Title: Serine incorporator 5 (SERINC5) in Homo sapiens

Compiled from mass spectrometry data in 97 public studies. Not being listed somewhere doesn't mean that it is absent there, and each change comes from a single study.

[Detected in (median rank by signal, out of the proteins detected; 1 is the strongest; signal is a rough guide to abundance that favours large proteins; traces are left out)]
* IMR-90 cells: rank 340 of 7500 (1 study)
* U251 cells: rank 2000 of 6600 (2 studies, 1100 to 2800)
* HT-29 cells: rank 2800 of 8300 (2 studies, 1300 to 4200)
* LNCaP cells: rank 2700 of 6000 (3 studies, 2300 to 5100)
* Jurkat cells: rank 2800 of 6500 (3 studies, 1700 to 4000)
* midbrain organoids: rank 2900 of 6300 (1 study)
* Caco-2 cells: rank 3200 of 7400 (1 study)
* iPSC-derived astrocytes (Homo sapiens with JC polyomavirus): rank 3200 of 7600 (1 study)
* 3D bone model: rank 2200 of 3300 (1 study)
* Caco-2 cells (Homo sapiens with Severe acute respiratory syndrome coronavirus 2): rank 3200 of 7400 (1 study)
* head and neck squamous cell carcinoma tumor: rank 3600 of 9200 (1 study)
* A431 cells: rank 3400 of 7900 (1 study)
* liver metastasis: rank 3200 of 7000 (1 study)
* patient-derived tumoroids: rank 3100 of 6600 (1 study)
* colon organoids: rank 3600 of 7500 (1 study)
* proximal tubular epithelial cells: rank 3500 of 6400 (1 study)
* trophectoderm-like cells: rank 4100 of 8600 (1 study)
* SK-MEL-2 cells: rank 4000 of 8000 (1 study)
* Calu-3 cells: rank 3800 of 7400 (1 study)
* transplanted colon organoids: rank 3100 of 4700 (1 study)
* colon goblet cells: rank 3800 of 6800 (1 study)
* MCF10A cells: rank 4100 of 7800 (2 studies, 3800 to 4500)
* melanoma cells: rank 4100 of 7400 (1 study)
* Calu-3 cells (Homo sapiens with Severe acute respiratory syndrome coronavirus 2): rank 4000 of 7400 (1 study)
* sperm: rank 3400 of 5000 (1 study)
* colorectal adenoma: rank 3400 of 5200 (2 studies, 3400 to 3500)
* AsPC-1 cells: rank 4000 of 6700 (1 study)
* BT-549 cells: rank 4100 of 7000 (1 study)
* LPS141 cells: rank 4600 of 8200 (1 study)
* T-ALL cells: rank 4400 of 7500 (1 study)
* iPSC-derived cardiac cells: rank 4200 of 6800 (1 study)
* induced neurons: rank 4600 of 8000 (2 studies, 3700 to 5500)
* SW1463 cells: rank 4900 of 8600 (1 study)
* HepG2 cells: rank 4700 of 7800 (3 studies, 4200 to 6700)
* thoracic aorta: rank 4400 of 6800 (1 study)
* HPAC cells: rank 4200 of 6100 (1 study)
* OCI-Ly1 cells: rank 4800 of 7900 (1 study)
* GP2d cells: rank 4400 of 6700 (1 study)
* induced pluripotent stem cells: rank 4800 of 7900 (4 studies, 4000 to 6000)
* N/TERT-1 keratinocytes: rank 4500 of 6900 (1 study)
* A549 cells: rank 4700 of 7500 (4 studies, 4300 to 6400)
* MCF7 cells: rank 4600 of 6900 (3 studies, 4300 to 6100)
* iPSC-derived midbrain progenitor cells: rank 4600 of 6700 (1 study)
* LS180 cells: rank 5900 of 11000 (1 study)
* HT-1080 cells: rank 5500 of 8900 (1 study)
* SK-MEL-28 cells: rank 6400 of 11000 (1 study)
* embryonic stem cells: rank 5900 of 8900 (3 studies, 4800 to 6400)
* 1321N1 cells: rank 6500 of 11000 (1 study)
* embryoid bodies: rank 6400 of 9500 (1 study)
* Huh7 cells: rank 6900 of 11000 (1 study)

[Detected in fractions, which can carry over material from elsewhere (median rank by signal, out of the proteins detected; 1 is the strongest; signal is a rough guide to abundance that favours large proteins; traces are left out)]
* AGS cells, extracellular vesicles: rank 57 of 1400 (1 study)
* AGS cells, extracellular vesicles (Homo sapiens with Helicobacter pylori): rank 77 of 1600 (1 study)
* A3.01 cells, extracellular vesicles: rank 80 of 770 (1 study)
* LNCaP cells, extracellular vesicles: rank 300 of 3800 (1 study)
* HCT116 cells, extracellular vesicles: rank 130 of 630 (1 study)
* Caco-2 cells, extracellular vesicles: rank 220 of 1700 (1 study)
* MIHA cells, extracellular vesicles: rank 260 of 1800 (1 study)
* COLO 205 cells, extracellular vesicles: rank 290 of 2100 (1 study)
* RS4;11 cells, cell surface: rank 340 of 2600 (1 study)
* urine, extracellular vesicles: rank 270 of 1600 (2 studies, 160 to 380)
* glioma cells, extracellular vesicles: rank 220 of 980 (1 study)
* Jurkat cells, extracellular vesicles: rank 530 of 4100 (2 studies, 300 to 760)
* OMM2.5 cells, extracellular vesicles: rank 330 of 1600 (1 study)
* MCF7 cells, extracellular vesicles: rank 310 of 1200 (2 studies, 51 to 560)
* RL95-2 cells, extracellular vesicles: rank 360 of 1400 (1 study)
* SW480 cells, extracellular vesicles: rank 430 of 2000 (1 study)
* iPSC-derived astrocytes, extracellular vesicles: rank 500 of 2700 (1 study)
* PANC-1 cells, extracellular vesicles: rank 530 of 2500 (1 study)
* MDA-MB-231 cells, extracellular vesicles: rank 440 of 1800 (1 study)
* LoVo cells, extracellular vesicles: rank 480 of 2000 (1 study)
* HT-29 cells, extracellular vesicles: rank 580 of 2300 (1 study)
* REH cells, cell surface: rank 660 of 2300 (1 study)
* amniotic fluid, extracellular vesicles: rank 830 of 3400 (1 study)
* IMR-90 cells, soluble fraction: rank 1300 of 7100 (1 study)

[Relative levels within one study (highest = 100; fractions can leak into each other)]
* large intestine cancer cell lines 100, prostate cancer cell lines 81, central nervous system cancer cell lines 77, skin cancer cell lines 71, down to autonomic ganglia cancer cell lines 25
* HCC70 cells 100, MCF7 cells 95, HCC1937 cells 94, BT-549 cells 87, down to LCC2 cells 47
* MCF7 cells 100, HCC1143 cells 93, HCC1419 cells 82, CAL-51 cells 70, down to T47D cells 35
* RS4;11 cells cell surface 100, REH cells cell surface 51, TOM-1 cells cell surface 43, SEM cells cell surface 27, down to EBV B lymphoblastoid cells cell surface 4
* COG-LL-355h cells 100, MN-60 cells 85, 697 cells 79, COG-LL-332h cells 74, down to COG-LL-356h cells 17
* MCF7 cells extracellular vesicles 100, ZR-75 cells extracellular vesicles 26, MDA-MB-231 cells extracellular vesicles 5, MDA-MB-453 cells extracellular vesicles 4
* Jurkat cells 100, MCF7 cells 73, A431 cells 36, SK-MEL-2 cells 25, down to LPS141 cells 22
* fractions of neural stem cells: nucleus 100, whole 43, cytosol 35
* fractions of MDA-MB-231 cells: small extracellular vesicles 100, large extracellular vesicles 21, motile vesicles 13, blebbisomes 12

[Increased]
* 6 Gy irradiation (48 h) vs untreated, in PBRM1 knockout cells [human 1BR3-hTERT immortalized fibroblasts]: 1.5-fold (n=2)
* CHIR99021 vs untreated [concentrated conditioned medium of human bone marrow-derived multipotent stromal cells cultured in serum-free medium]: 2.7-fold (n=4)
* differentiated cells vs stem cells [differentiated epithelial cells of human colon organoids grown in vitro vs stem cells of human colon organoids grown in vitro]: 1.5-fold (n=3)
* PHD2 and GSTP1 double knockout vs control [human HT29 colorectal cancer cells]: 3.5-fold (n=3)
* 10 mM FAC vs untreated [human Huh7 hepatoma cells]: 1.6-fold (n=4)
* day 4 of differentiation vs day 0 iPSCs [human Ff-I01 iPSCs differentiated into hepatocyte-like cells in 2D culture]: 2.4-fold (n=2)
* pitavastatin (24 h) vs DMSO, in BRAF-inhibitor resistant cells [human K029A melanoma cells]: 1.4-fold (n=3)
* JPH203 plus MK-2206 vs JPH203 alone [human MIA PaCa-2 pancreatic cancer cells]: 1.7-fold (n=3)
* DOT1L inhibitor plus EZH2 inhibitor vs DMSO [human OCI-Ly8 diffuse large B cell lymphoma cells]: 1.5-fold (n=4)
* RMC-7977 (168 h) vs DMSO [human PANC-1 pancreatic cancer cells]: 2.7-fold (n=3)
* 10 µM TBBPA vs DMSO (4 days) [in vitro differentiated human SGBS adipocytes]: 1.8-fold (n=4)
* 10 µM TCBPA vs DMSO (4 days) [in vitro differentiated human SGBS adipocytes]: 1.5-fold (n=4)
* 10 µM TBBPA vs DMSO (8 days) [in vitro differentiated human SGBS adipocytes]: 2-fold (n=4)
* 10 µM TCBPA vs DMSO (8 days) [in vitro differentiated human SGBS adipocytes]: 1.6-fold (n=4)
* day 90 vs day 60 [intact dorsal forebrain-enriched telencephalic organoids grown from human H9 embryonic stem cells]: 1.6-fold (n=3)

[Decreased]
* SARS-CoV-2 infection (24 h) vs uninfected [human A549-ACE2 cells]: 1.4-fold (n=2)
* polychromatophilic stage vs late basophilic stage [FACS-sorted erythroid cells from in vitro differentiation of human CD34+ hematopoietic stem and progenitor cells]: 2-fold (n=4)
* 5 µM FRB44 vs untreated [patient-derived GNS166 glioma stem cells cultured as adherent neural stem cell cultures]: 2-fold (n=4)
* 5 µM FRB56 vs untreated [patient-derived GNS166 glioma stem cells cultured as adherent neural stem cell cultures]: 1.7-fold (n=4)
* TSPAN2 overexpression vs CD63 overexpression [extracellular vesicles from human HEK-293T cells]: 1.5-fold (n=3)
* induced hepatocytes vs iPSCs, both control [induced hepatocytes differentiated from human iPSCs in culture vs human induced pluripotent stem cells]: 1.8-fold (n=5)
* TNFα and IL-1β stimulation (14 days) vs unstimulated [small extracellular vesicles from the supernatant of human iPSC-derived astrocytes]: 4.1-fold (n=5)
* passage 0 vs day 17 of differentiation [human induced pluripotent stem cells differentiated into keratinocytes in culture]: 3.6-fold (n=5)
* chronic BRAF-inhibitor resistant vs parental, both DMSO-treated [human K029A melanoma cells]: 4.2-fold (n=3)
* large cell neuroendocrine carcinoma vs adenocarcinoma [early-stage non-small cell lung cancer tumours]: 1.5-fold (n=10)
* 100 nM crenolanib vs DMSO control [extracellular vesicles secreted by human MOLM-14 acute myeloid leukemia cells]: 2.2-fold (n=3)
* 10 nM crenolanib plus 50 nM HPI-1 vs DMSO control [extracellular vesicles secreted by human MOLM-14 acute myeloid leukemia cells]: 2-fold (n=3)
* day 59 duct-like organoids vs day 13 pancreatic progenitors [pancreatic cells differentiated in vitro from human embryonic stem cell line HUES8]: 1.4-fold (n=3)
* temozolomide for 6 days vs untreated [human U251 glioblastoma cells under continuous temozolomide treatment]: 18-fold (n=5)
* temozolomide for 10 days vs untreated [human U251 glioblastoma cells under continuous temozolomide treatment]: 6-fold (n=5)
* temozolomide for 13 days vs untreated [human U251 glioblastoma cells under continuous temozolomide treatment]: 1.6-fold (n=5)

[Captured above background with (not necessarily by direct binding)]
* E273T envelope pull-down vs control pull-down [anti-FLAG pull-downs from human HaCaT keratinocytes expressing FLAG-tagged dengue virus envelope protein]: quantified only in HaCaT E273T (n=3)
* wild-type envelope pull-down vs control pull-down [anti-FLAG pull-downs from human Huh7 cells expressing FLAG-tagged dengue virus envelope protein]: quantified only in Huh7 WT E (n=3)
* E273T envelope pull-down vs control pull-down [anti-FLAG pull-downs from human Huh7 cells expressing FLAG-tagged dengue virus envelope protein]: quantified only in Huh7 E273T (n=3)
* 673A-Ald probe pull-down vs DMSO no-probe control [streptavidin pull-downs from human cells with doxycycline-induced NRAS Q61R expression after 14 days of senescence induction]: quantified only in 673A-Ald probe (n=4)
* 673A-MA probe pull-down vs DMSO no-probe control [streptavidin pull-downs from human cells with doxycycline-induced NRAS Q61R expression after 14 days of senescence induction]: quantified only in 673A-MA probe (n=4)

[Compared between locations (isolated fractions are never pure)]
* exomeres vs extracellular vesicle pellet, 2D culture [conditioned medium of human DiFi colorectal cancer cells]: 9.7-fold lower (n=3)
* supermeres vs extracellular vesicle pellet, 2D culture [conditioned medium of human DiFi colorectal cancer cells]: quantified only in EV pellet 2D (n=3)
* non-vesicular fraction vs small EVs [conditioned medium of human DiFi colorectal cancer cells grown in a 3D hollow-fiber bioreactor]: quantified only in Small EVs (n=4)
* 100,000 g pellet vs 10,000 g pellet [extracellular vesicles from conditioned medium of human Jurkat cells]: 2-fold higher (n=3)
* MDA-MB-231 exosomes vs MCF7 exosomes [Homo sapiens extracellular vesicles]: 19-fold lower (n=4)
* MoVes vs small EVs [extracellular vesicles from human MDA-MB-231 breast cancer cells]: 7.2-fold lower (n=3)
* MDA-MB-453 exosomes vs MCF7 exosomes [Homo sapiens extracellular vesicles]: 24-fold lower (n=4)
* nucleus vs whole cell input [human neural stem cells]: 2-fold higher (n=4)
* nucleus vs cytosol [human neural stem cells]: 2.8-fold higher (n=4)
* RS4;11 B-ALL cells vs EBV B lymphoblastoid cells [Homo sapiens cell surface]: 25-fold higher (n=3)